# CHRM1 – Muscarinic acetylcholine receptor M1, Homo sapiens [P11229]

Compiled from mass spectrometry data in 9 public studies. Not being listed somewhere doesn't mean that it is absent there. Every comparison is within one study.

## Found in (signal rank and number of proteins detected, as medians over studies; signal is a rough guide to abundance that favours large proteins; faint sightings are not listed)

CA1 region of hippocampus: #2100 of 5300 (1 study)
temporal cortex: #2200 of 5300 (1 study)
hippocampus: #2300 of 5300 (1 study)
perirhinal cortex: #2600 of 4900 (1 study)
entorhinal cortex: #2500 of 4800 (1 study)
cerebral cortex: #3100 of 5200 (2 studies, 2300 to 3800)
prefrontal cortex: #4300 of 8500 (1 study)
hippocampal graft (Homo sapiens with Mus musculus): #4700 of 7600 (1 study)

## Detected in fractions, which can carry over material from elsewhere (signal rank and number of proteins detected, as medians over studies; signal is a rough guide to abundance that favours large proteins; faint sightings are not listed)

neuroblastoma xenograft, plasma membrane: #890 of 4400 (1 study)
NBL-S cells, plasma membrane: #1300 of 4800 (1 study)

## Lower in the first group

human MCF7 breast cancer cells; long-term estrogen-deprived (LTED) vs parental, both serum-starved and unstimulated: quantified only in parental 0 min (n=3)

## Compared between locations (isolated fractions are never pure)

extracellular vesicles isolated by density gradient from postmortem brain tissue of individuals with Alzheimer's disease; density fraction 4 (endo-lysosomal-enriched EVs) vs fraction 1 (plasma membrane-enriched EVs): 1.8x lower (n=8)
extracellular vesicles isolated by density gradient from postmortem brain tissue of individuals with Alzheimer's disease; density fraction 7 (mitochondria-enriched EVs) vs fraction 4 (endo-lysosomal-enriched EVs): 2.5x lower (n=8)
extracellular vesicles isolated by density gradient from postmortem brain tissue of individuals with Alzheimer's disease; density fraction 8 vs fraction 1: 7.1x lower (n=5)